# A0A3Q2H306 Ig-like domain-containing protein in Equus caballus

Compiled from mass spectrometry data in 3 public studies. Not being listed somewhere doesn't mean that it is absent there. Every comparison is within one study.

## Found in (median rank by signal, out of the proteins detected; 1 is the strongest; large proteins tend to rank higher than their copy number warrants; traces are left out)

* common digital extensor tendon  no. 700 of 3800 (1 study)
* deep digital flexor tendon  no. 760 of 3900 (1 study)
* superficial digital flexor tendon  no. 1000 of 4600 (1 study)
* left atrium  no. 1400 of 3100 (1 study)
* right atrium  no. 1500 of 3000 (1 study)

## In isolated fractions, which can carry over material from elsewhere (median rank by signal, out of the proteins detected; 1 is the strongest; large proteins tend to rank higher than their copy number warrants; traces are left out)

* blood plasma, depleted of abundant proteins  no. 210 of 930 (1 study)